# Os10g0503500 (Malic enzyme) in Oryza sativa

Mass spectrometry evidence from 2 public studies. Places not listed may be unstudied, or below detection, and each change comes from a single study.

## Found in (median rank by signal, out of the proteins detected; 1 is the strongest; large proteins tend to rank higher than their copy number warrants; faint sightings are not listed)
leaf  #1200 of 7700 (2 studies, 660 to 1700)
seed  #3000 of 6000 (1 study)

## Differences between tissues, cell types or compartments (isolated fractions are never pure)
seed vs leaf — Oryza sativa — 6.7× lower (n=3)